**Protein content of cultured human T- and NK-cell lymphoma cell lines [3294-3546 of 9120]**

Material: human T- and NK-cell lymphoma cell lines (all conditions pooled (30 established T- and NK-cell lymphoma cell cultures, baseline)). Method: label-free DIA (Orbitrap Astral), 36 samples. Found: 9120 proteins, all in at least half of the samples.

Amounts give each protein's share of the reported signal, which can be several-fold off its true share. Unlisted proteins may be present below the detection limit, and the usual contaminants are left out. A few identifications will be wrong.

| Gene name | Accession | Protein | Share (ppm) |
| --- | --- | --- | --- |
| WAPL | Q7Z5K2 | Wings apart-like protein homolog | 35 |
| GCFC2 | P16383 | Intron Large complex component GCFC2 | 35 |
| SYNE1 | Q8NF91 | Nesprin-1 | 35 |
| PDRG1 | Q9NUG6 | p53 and DNA damage-regulated protein 1 | 35 |
| ATF1 | P18846 | Cyclic AMP-dependent transcription factor ATF-1 | 35 |
| HAUS1 | Q96CS2 | HAUS augmin-like complex subunit 1 | 35 |
| BCKDHA | P12694 | 2-oxoisovalerate dehydrogenase subunit alpha, mitochondrial | 35 |
| SMYD5 | Q6GMV2 | Protein-lysine N-trimethyltransferase SMYD5 | 35 |
| MTAP | Q13126 | S-methyl-5'-thioadenosine phosphorylase | 35 |
| MED17 | Q9NVC6 | Mediator of RNA polymerase II transcription subunit 17 | 35 |
| KCTD21 | Q4G0X4 | BTB/POZ domain-containing protein KCTD21 | 35 |
| VPS11 | Q9H270 | Vacuolar protein sorting-associated protein 11 homolog | 35 |
| FLOT1 | O75955 | Flotillin-1 | 35 |
| CISD2 | Q8N5K1 | CDGSH iron-sulfur domain-containing protein 2 | 35 |
| ATPAF1 | Q5TC12 | ATP synthase mitochondrial F1 complex assembly factor 1 | 35 |
| SSR4 | P51571 | Translocon-associated protein subunit delta | 35 |
| SMC6 | Q96SB8 | Structural maintenance of chromosomes protein 6 | 35 |
| SMAD2 | Q15796 | Mothers against decapentaplegic homolog 2 | 35 |
| ADD3 | Q9UEY8 | Gamma-adducin | 35 |
| FNTB | P49356 | Protein farnesyltransferase subunit beta | 35 |
| METTL26 | Q96S19 | Methyltransferase-like 26 | 35 |
| CCDC47 | Q96A33 | PAT complex subunit CCDC47 | 35 |
| GCNT1 | Q02742 | Beta-1,3-galactosyl-O-glycosyl-glycoprotein beta-1,6-N-acetylglucosaminyltransferase | 35 |
| CCDC9 | Q9Y3X0 | Coiled-coil domain-containing protein 9 | 34 |
| ATXN7L3B | Q96GX2 | Ataxin-7-like protein 3B | 34 |
| EAF1 | Q96JC9 | ELL-associated factor 1 | 34 |
| SMARCD2 | Q92925 | SWI/SNF-related matrix-associated actin-dependent regulator of chromatin subfamily D member 2 | 34 |
| MPHOSPH8 | Q99549 | M-phase phosphoprotein 8 | 34 |
| CCDC66 | A2RUB6 | Coiled-coil domain-containing protein 66 | 34 |
| HECTD3 | Q5T447 | E3 ubiquitin-protein ligase HECTD3 | 34 |
| H1-3 | P16402 | Histone H1.3 | 34 |
| DOCK8 | Q8NF50 | Dedicator of cytokinesis protein 8 | 34 |
| DDX56 | Q9NY93 | Probable ATP-dependent RNA helicase DDX56 | 34 |
| PLK1 | P53350 | Serine/threonine-protein kinase PLK1 | 34 |
| NCOR2 | Q9Y618 | Nuclear receptor corepressor 2 | 34 |
| STING1 | Q86WV6 | Stimulator of interferon genes protein | 34 |
| LTN1 | O94822 | E3 ubiquitin-protein ligase listerin | 34 |
| PMM1 | Q92871 | Phosphomannomutase 1 | 34 |
| RPTOR | Q8N122 | Regulatory-associated protein of mTOR | 34 |
| SPAG5 | Q96R06 | Sperm-associated antigen 5 | 34 |
| COMMD10 | Q9Y6G5 | COMM domain-containing protein 10 | 34 |
| VIRMA | Q69YN4 | Protein virilizer homolog | 34 |
| XPO6 | Q96QU8 | Exportin-6 | 34 |
| TMED9 | Q9BVK6 | Transmembrane emp24 domain-containing protein 9 | 34 |
| ALDH3A2 | P51648 | Aldehyde dehydrogenase family 3 member A2 | 34 |
| MIF4GD | A9UHW6 | MIF4G domain-containing protein | 34 |
| ZNFX1 | Q9P2E3 | NFX1-type zinc finger-containing protein 1 | 34 |
| RMND5A | Q9H871 | E3 ubiquitin-protein transferase RMND5A | 34 |
| CUTA | O60888 | Protein CutA | 34 |
| ZC3H13 | Q5T200 | Zinc finger CCCH domain-containing protein 13 | 34 |
| UHRF2 | Q96PU4 | E3 ubiquitin-protein ligase UHRF2 | 34 |
| MED29 | Q9NX70 | Mediator of RNA polymerase II transcription subunit 29 | 34 |
| MITD1 | Q8WV92 | MIT domain-containing protein 1 | 34 |
| ARHGEF18 | Q6ZSZ5 | Rho guanine nucleotide exchange factor 18 | 34 |
| TFDP1 | Q14186 | Transcription factor Dp-1 | 34 |
| MOCS2 | O96007 | Molybdopterin synthase catalytic subunit | 34 |
| DDRGK1 | Q96HY6 | DDRGK domain-containing protein 1 | 34 |
| TMEM43 | Q9BTV4 | Transmembrane protein 43 | 34 |
| ZNF593 | O00488 | Zinc finger protein 593 | 34 |
| TRAPPC11 | Q7Z392 | Trafficking protein particle complex subunit 11 | 34 |
| CELF1 | Q92879 | CUGBP Elav-like family member 1 | 34 |
| INPPL1 | O15357 | Phosphatidylinositol 3,4,5-trisphosphate 5-phosphatase 2 | 34 |
| SEC11A | P67812 | Signal peptidase complex catalytic subunit SEC11A | 34 |
| STRIP1 | Q5VSL9 | Striatin-interacting protein 1 | 34 |
| DTL | Q9NZJ0 | Denticleless protein homolog | 34 |
| OSBPL9 | Q96SU4 | Oxysterol-binding protein-related protein 9 | 34 |
| FUT8 | Q9BYC5 | Alpha-(1,6)-fucosyltransferase | 34 |
| COG4 | Q9H9E3 | Conserved oligomeric Golgi complex subunit 4 | 34 |
| RAB9A | P51151 | Ras-related protein Rab-9A | 34 |
| RBM33 | Q96EV2 | RNA-binding protein 33 | 34 |
| PHF23 | Q9BUL5 | PHD finger protein 23 | 34 |
| MYCBP2 | O75592 | E3 ubiquitin-protein ligase MYCBP2 | 34 |
| MRPL40 | Q9NQ50 | Large ribosomal subunit protein mL40 | 34 |
| GBA1 | P04062 | Lysosomal acid glucosylceramidase | 34 |
| ZWINT | O95229 | Outer kinetochore KNL1 complex subunit ZWINT | 34 |
| TSR2 | Q969E8 | Pre-rRNA-processing protein TSR2 homolog | 34 |
| ALG13 | Q9NP73 | UDP-N-acetylglucosamine transferase subunit ALG13 | 34 |
| HOOK3 | Q86VS8 | Protein Hook homolog 3 | 34 |
| PDIA5 | Q14554 | Protein disulfide-isomerase A5 | 34 |
| RARS2 | Q5T160 | Probable arginine--tRNA ligase, mitochondrial | 34 |
| GNB1L | Q9BYB4 | Guanine nucleotide-binding protein subunit beta-like protein 1 | 34 |
| PPP6R2 | O75170 | Serine/threonine-protein phosphatase 6 regulatory subunit 2 | 34 |
| MORC2 | Q9Y6X9 | ATPase MORC2 | 34 |
| ERCC4 | Q92889 | DNA repair endonuclease XPF | 34 |
| SCPEP1 | Q9HB40 | Retinoid-inducible serine carboxypeptidase | 33 |
| SMYD2 | Q9NRG4 | N-lysine methyltransferase SMYD2 | 33 |
| HPDL | Q96IR7 | 4-hydroxyphenylpyruvate dioxygenase-like protein | 33 |
| SPATS2L | Q9NUQ6 | SPATS2-like protein | 33 |
| SERPINB6 | P35237 | Serpin B6 | 33 |
| CLN6 | Q9NWW5 | Ceroid-lipofuscinosis neuronal protein 6 | 33 |
| NCKIPSD | Q9NZQ3 | NCK-interacting protein with SH3 domain | 33 |
| FAM91A1 | Q658Y4 | Protein FAM91A1 | 33 |
| COG6 | Q9Y2V7 | Conserved oligomeric Golgi complex subunit 6 | 33 |
| VPS16 | Q9H269 | Vacuolar protein sorting-associated protein 16 homolog | 33 |
| LNPK | Q9C0E8 | Endoplasmic reticulum junction formation protein lunapark | 33 |
| RING1 | Q06587 | E3 ubiquitin-protein ligase RING1 | 33 |
| WASHC3 | Q9Y3C0 | WASH complex subunit 3 | 33 |
| HAUS4 | Q9H6D7 | HAUS augmin-like complex subunit 4 | 33 |
| NSUN5P2 | Q63ZY6 | Putative methyltransferase NSUN5C | 33 |
| PPOX | P50336 | Protoporphyrinogen oxidase | 33 |
| NSMAF | Q92636 | Protein FAN | 33 |
| NQO2 | P16083 | Ribosyldihydronicotinamide dehydrogenase [quinone] | 33 |
| PPP2R5A | Q15172 | Serine/threonine-protein phosphatase 2A 56 kDa regulatory subunit alpha isoform | 33 |
| DCLK3 | Q9C098 | Serine/threonine-protein kinase DCLK3 | 33 |
| TET3 | O43151 | Methylcytosine dioxygenase TET3 | 33 |
| TARBP2 | Q15633 | RISC-loading complex subunit TARBP2 | 33 |
| INIP | Q9NRY2 | SOSS complex subunit C | 33 |
| TTC14 | Q96N46 | Tetratricopeptide repeat protein 14 | 33 |
| GINS2 | Q9Y248 | DNA replication complex GINS protein PSF2 | 33 |
| CST7 | O76096 | Cystatin-F | 33 |
| RNF113A | O15541 | E3 ubiquitin-protein ligase RNF113A | 33 |
| CEP250 | Q9BV73 | Centrosome-associated protein CEP250 | 33 |
| GBP1 | P32455 | Guanylate-binding protein 1 | 33 |
| STX12 | Q86Y82 | Syntaxin-12 | 33 |
| NT5DC3 | Q86UY8 | 5'-nucleotidase domain-containing protein 3 | 33 |
| MAN2A1 | Q16706 | Alpha-mannosidase 2 | 33 |
| WDR54 | Q9H977 | WD repeat-containing protein 54 | 33 |
| CD59 | P13987 | CD59 glycoprotein | 33 |
| HMMR | O75330 | Hyaluronan mediated motility receptor | 33 |
| STAT5B | P51692 | Signal transducer and activator of transcription 5B | 33 |
| BIN2 | Q9UBW5 | Bridging integrator 2 | 33 |
| VAMP7 | P51809 | Vesicle-associated membrane protein 7 | 33 |
| ZNF592 | Q92610 | Zinc finger protein 592 | 33 |
| ZFAND6 | Q6FIF0 | AN1-type zinc finger protein 6 | 33 |
| GON7 | Q9BXV9 | EKC/KEOPS complex subunit GON7 | 33 |
| DMD | P11532 | Dystrophin | 33 |
| STARD7 | Q9NQZ5 | StAR-related lipid transfer protein 7, mitochondrial | 33 |
| MTX1 | Q13505 | Metaxin-1 | 33 |
| MTM1 | Q13496 | Myotubularin | 33 |
| PRKCD | Q05655 | Protein kinase C delta type | 33 |
| CAPN7 | Q9Y6W3 | Calpain-7 | 33 |
| ANAPC7 | Q9UJX3 | Anaphase-promoting complex subunit 7 | 33 |
| CCDC88A | Q3V6T2 | Girdin | 33 |
| FAM3C | Q92520 | Protein FAM3C | 33 |
| ARRB2 | P32121 | Beta-arrestin-2 | 33 |
| KEAP1 | Q14145 | Kelch-like ECH-associated protein 1 | 33 |
| YJU2 | Q9BW85 | Splicing factor YJU2 | 33 |
| EZH2 | Q15910 | Histone-lysine N-methyltransferase EZH2 | 33 |
| WASHC4 | Q2M389 | WASH complex subunit 4 | 33 |
| TRRAP | Q9Y4A5 | Transformation/transcription domain-associated protein | 33 |
| IQGAP2 | Q13576 | Ras GTPase-activating-like protein IQGAP2 | 33 |
| COMMD1 | Q8N668 | COMM domain-containing protein 1 | 32 |
| THEM4 | Q5T1C6 | Acyl-coenzyme A thioesterase THEM4 | 32 |
| RPS6KB2 | Q9UBS0 | Ribosomal protein S6 kinase beta-2 | 32 |
| MYOF | Q9NZM1 | Myoferlin | 32 |
| CBLL1 | Q75N03 | E3 ubiquitin-protein ligase Hakai | 32 |
| SMPD4 | Q9NXE4 | Sphingomyelin phosphodiesterase 4 | 32 |
| ZNF330 | Q9Y3S2 | Zinc finger protein 330 | 32 |
| LRRC20 | Q8TCA0 | Leucine-rich repeat-containing protein 20 | 32 |
| ATG2A | Q2TAZ0 | Autophagy-related protein 2 homolog A | 32 |
| RPL22L1 | Q6P5R6 | Ribosomal protein eL22-like | 32 |
| TMF1 | P82094 | TATA element modulatory factor | 32 |
| GSK3A | P49840 | Glycogen synthase kinase-3 alpha | 32 |
| GTF2E1 | P29083 | General transcription factor IIE subunit 1 | 32 |
| PHF3 | Q92576 | PHD finger protein 3 | 32 |
| PTP4A2 | Q12974 | Protein tyrosine phosphatase type IVA 2 | 32 |
| UTP18 | Q9Y5J1 | U3 small nucleolar RNA-associated protein 18 homolog | 32 |
| TBCC | Q15814 | Tubulin-specific chaperone C | 32 |
| TBC1D5 | Q92609 | TBC1 domain family member 5 | 32 |
| OARD1 | Q9Y530 | ADP-ribose glycohydrolase OARD1 | 32 |
| TLK2 | Q86UE8 | Serine/threonine-protein kinase tousled-like 2 | 32 |
| NUDT8 | Q8WV74 | Mitochondrial coenzyme A diphosphatase NUDT8 | 32 |
| ETV6 | P41212 | Transcription factor ETV6 | 32 |
| MAP3K4 | Q9Y6R4 | Mitogen-activated protein kinase kinase kinase 4 | 32 |
| GGA3 | Q9NZ52 | ADP-ribosylation factor-binding protein GGA3 | 32 |
| NDC1 | Q9BTX1 | Nucleoporin NDC1 | 32 |
| CERS2 | Q96G23 | Ceramide synthase 2 | 32 |
| BLOC1S3 | Q6QNY0 | Biogenesis of lysosome-related organelles complex 1 subunit 3 | 32 |
| HAUS6 | Q7Z4H7 | HAUS augmin-like complex subunit 6 | 32 |
| MED22 | Q15528 | Mediator of RNA polymerase II transcription subunit 22 | 32 |
| KNTC1 | P50748 | Kinetochore-associated protein 1 | 32 |
| ELP5 | Q8TE02 | Elongator complex protein 5 | 32 |
| CCDC88B | A6NC98 | Coiled-coil domain-containing protein 88B | 32 |
| COMMD5 | Q9GZQ3 | COMM domain-containing protein 5 | 32 |
| DESI1 | Q6ICB0 | Desumoylating isopeptidase 1 | 32 |
| RSBN1L | Q6PCB5 | Lysine-specific demethylase RSBN1L | 32 |
| PTCD1 | O75127 | Pentatricopeptide repeat-containing protein 1, mitochondrial | 32 |
| MED24 | O75448 | Mediator of RNA polymerase II transcription subunit 24 | 32 |
| GLG1 | Q92896 | Golgi apparatus protein 1 | 32 |
| RPS6KA5 | O75582 | Ribosomal protein S6 kinase alpha-5 | 32 |
| NFKBIB | Q15653 | NF-kappa-B inhibitor beta | 32 |
| ILVBL | A1L0T0 | 2-hydroxyacyl-CoA lyase 2 | 32 |
| NISCH | Q9Y2I1 | Nischarin | 32 |
| TBL2 | Q9Y4P3 | Transducin beta-like protein 2 | 32 |
| PI4KB | Q9UBF8 | Phosphatidylinositol 4-kinase beta | 32 |
| EYS | Q5T1H1 | Protein eyes shut homolog | 32 |
| LIMD1 | Q9UGP4 | LIM domain-containing protein 1 | 32 |
| DCP1B | Q8IZD4 | mRNA-decapping enzyme 1B | 32 |
| RRAGB | Q5VZM2 | Ras-related GTP-binding protein B | 32 |
| GNE | Q9Y223 | Bifunctional UDP-N-acetylglucosamine 2-epimerase/N-acetylmannosamine kinase | 32 |
| ATP6V1D | Q9Y5K8 | V-type proton ATPase subunit D | 32 |
| CYP51A1 | Q16850 | Lanosterol 14-alpha demethylase | 32 |
| GCC2 | Q8IWJ2 | GRIP and coiled-coil domain-containing protein 2 | 32 |
| TRIP4 | Q15650 | Activating signal cointegrator 1 | 32 |
| TMEM165 | Q9HC07 | Putative divalent cation/proton antiporter TMEM165 | 32 |
| COMMD6 | Q7Z4G1 | COMM domain-containing protein 6 | 32 |
| SDHAF4 | Q5VUM1 | Succinate dehydrogenase assembly factor 4, mitochondrial | 32 |
| C11orf54 | Q9H0W9 | Ester hydrolase C11orf54 | 31 |
| TBCEL | Q5QJ74 | Tubulin-specific chaperone cofactor E-like protein | 31 |
| GOLM1 | Q8NBJ4 | Golgi membrane protein 1 | 31 |
| ARHGAP17 | Q68EM7 | Rho GTPase-activating protein 17 | 31 |
| AGFG2 | O95081 | Arf-GAP domain and FG repeat-containing protein 2 | 31 |
| CNOT6 | Q9ULM6 | CCR4-NOT transcription complex subunit 6 | 31 |
| PARP9 | Q8IXQ6 | Protein mono-ADP-ribosyltransferase PARP9 | 31 |
| SHOC2 | Q9UQ13 | Leucine-rich repeat protein SHOC-2 | 31 |
| DCTN5 | Q9BTE1 | Dynactin subunit 5 | 31 |
| AFG2B | Q9BVQ7 | ATPase family gene 2 protein homolog B | 31 |
| TRABD | Q9H4I3 | TraB domain-containing protein | 31 |
| NT5C | Q8TCD5 | 5'(3')-deoxyribonucleotidase, cytosolic type | 31 |
| PLS3 | P13797 | Plastin-3 | 31 |
| BRCA2 | P51587 | Breast cancer type 2 susceptibility protein | 31 |
| MTMR2 | Q13614 | Phosphatidylinositol-3,5-bisphosphate 3-phosphatase MTMR2 | 31 |
| BUD23 | O43709 | 18S rRNA (guanine-N(7))-methyltransferase | 31 |
| CHD1 | O14646 | Chromodomain-helicase-DNA-binding protein 1 | 31 |
| GOLPH3L | Q9H4A5 | Golgi phosphoprotein 3-like | 31 |
| RASSF5 | Q8WWW0 | Ras association domain-containing protein 5 | 31 |
| ZMYND8 | Q9ULU4 | MYND-type zinc finger-containing chromatin reader ZMYND8 | 31 |
| SETD7 | Q8WTS6 | Histone-lysine N-methyltransferase SETD7 | 31 |
| ABI2 | Q9NYB9 | Abl interactor 2 | 31 |
| STK38 | Q15208 | Serine/threonine-protein kinase 38 | 31 |
| ZCCHC4 | Q9H5U6 | rRNA N(6)-adenosine-methyltransferase ZCCHC4 | 31 |
| SEC62 | Q99442 | Translocation protein SEC62 | 31 |
| SPRYD4 | Q8WW59 | SPRY domain-containing protein 4 | 31 |
| POLR3B | Q9NW08 | DNA-directed RNA polymerase III subunit RPC2 | 31 |
| CYB5R4 | Q7L1T6 | Cytochrome b5 reductase 4 | 31 |
| ABI1 | Q8IZP0 | Abl interactor 1 | 31 |
| ACOT8 | O14734 | Acyl-coenzyme A thioesterase 8 | 31 |
| ANKRD28 | O15084 | Serine/threonine-protein phosphatase 6 regulatory ankyrin repeat subunit A | 31 |
| PLOD3 | O60568 | Multifunctional procollagen lysine hydroxylase and glycosyltransferase LH3 | 31 |
| GATC | O43716 | Glutamyl-tRNA(Gln) amidotransferase subunit C, mitochondrial | 31 |
| PHRF1 | Q9P1Y6 | PHD and RING finger domain-containing protein 1 | 31 |
| ACTN2 | P35609 | Alpha-actinin-2 | 31 |
| RIOK2 | Q9BVS4 | Serine/threonine-protein kinase RIO2 | 31 |
| EARS2 | Q5JPH6 | Nondiscriminating glutamyl-tRNA synthetase EARS2, mitochondrial | 31 |
| GOPC | Q9HD26 | Golgi-associated PDZ and coiled-coil motif-containing protein | 31 |
| MAP2K6 | P52564 | Dual specificity mitogen-activated protein kinase kinase 6 | 31 |
| CCDC117 | Q8IWD4 | Coiled-coil domain-containing protein 117 | 31 |
| SACS | Q9NZJ4 | Sacsin | 31 |
| HUS1 | O60921 | Checkpoint protein HUS1 | 31 |
| MKRN2 | Q9H000 | E3 ubiquitin-protein ligase makorin-2 | 31 |
| DMAC2L | Q99766 | ATP synthase subunit s, mitochondrial | 31 |
| FMNL2 | Q96PY5 | Formin-like protein 2 | 31 |
| ARID3B | Q8IVW6 | AT-rich interactive domain-containing protein 3B | 31 |
| TIMM9 | Q9Y5J7 | Mitochondrial import inner membrane translocase subunit Tim9 | 31 |
| FASTKD1 | Q53R41 | FAST kinase domain-containing protein 1, mitochondrial | 31 |
| NOM1 | Q5C9Z4 | Nucleolar MIF4G domain-containing protein 1 | 31 |
| TWF1 | Q12792 | Twinfilin-1 | 31 |
| UBE4B | O95155 | Ubiquitin conjugation factor E4 B | 31 |
| AFG3L2 | Q9Y4W6 | Mitochondrial inner membrane m-AAA protease component AFG3L2 | 31 |
| USP22 | Q9UPT9 | Ubiquitin carboxyl-terminal hydrolase 22 | 31 |
| MSH3 | P20585 | DNA mismatch repair protein Msh3 | 31 |
| AACS | Q86V21 | Acetoacetyl-CoA synthetase | 31 |
| MRPL21 | Q7Z2W9 | Large ribosomal subunit protein bL21m | 31 |